Title: Zymomonas mobilis ZMO1200 Sugar-phosphate isomerase, RpiB/LacA/LacB family

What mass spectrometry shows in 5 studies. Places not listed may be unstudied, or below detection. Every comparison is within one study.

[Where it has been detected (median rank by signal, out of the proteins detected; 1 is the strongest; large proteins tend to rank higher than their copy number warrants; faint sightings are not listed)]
  cultured cells — rank 270 of 1500 (5 studies, 220 to 600)

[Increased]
  extracellular fraction (culture supernatant) of Zymomonas mobilis ZM4 expressing Caulobacter crescentus glycosyl hydrolase GH3 | sucrose-adapted growth vs glucose growth | 2.1-fold (n=3)
  Zymomonas mobilis ZM4 cultures grown anaerobically | 25% hydrolysate vs minimal medium | 2.2-fold (n=3)
  Zymomonas mobilis ZM4 cultures grown anaerobically | 50% hydrolysate vs minimal medium | 2-fold (n=3)
  Zymomonas mobilis ZM4 cultures grown anaerobically | 100% hydrolysate vs minimal medium | 1.9-fold (n=3)

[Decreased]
  cell pellets of Zymomonas mobilis ZM4 expressing Caulobacter crescentus glycosyl hydrolase GH3 | cellobiose-adapted growth vs glucose growth | 1.7-fold (n=3)